## Vnn3 (Vanin 3) in Rattus norvegicus [D4A183]

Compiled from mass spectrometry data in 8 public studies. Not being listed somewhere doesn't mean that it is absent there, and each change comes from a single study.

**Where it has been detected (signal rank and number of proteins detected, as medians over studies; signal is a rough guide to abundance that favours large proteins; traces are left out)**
- blood plasma — no. 130 of 650 (2 studies, 120 to 130)
- bronchoalveolar lavage fluid — no. 240 of 1100 (1 study)
- cerebrospinal fluid — no. 300 of 990 (1 study)
- saliva — no. 220 of 360 (1 study)
- urine — no. 840 of 1900 (1 study)
- NR8383 cells — no. 3800 of 6000 (1 study)

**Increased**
- lung tissue of rats | 3 h after oleic acid vs before treatment | 5.1× (n=3)
- lung tissue of rats | 6 h after oleic acid vs before treatment | 4.2× (n=3)
- lung tissue of rats | 24 h after oleic acid vs before treatment | 2.8× (n=3)